== CTHT_0034680 (U2 small nuclear ribonucleoprotein A'), Chaetomium thermophilum [G0S6F0] ==

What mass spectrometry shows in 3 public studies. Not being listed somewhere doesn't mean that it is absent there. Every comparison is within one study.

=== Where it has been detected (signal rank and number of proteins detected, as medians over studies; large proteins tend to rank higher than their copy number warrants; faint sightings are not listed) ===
* cultured cells; #1800 of 5000 (1 study)
* mycelium; #2300 of 3700 (1 study)

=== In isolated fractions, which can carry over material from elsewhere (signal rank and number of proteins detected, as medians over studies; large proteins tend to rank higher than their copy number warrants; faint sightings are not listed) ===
* cultured cells, high-molecular-weight SEC fractions; #400 of 3000 (1 study)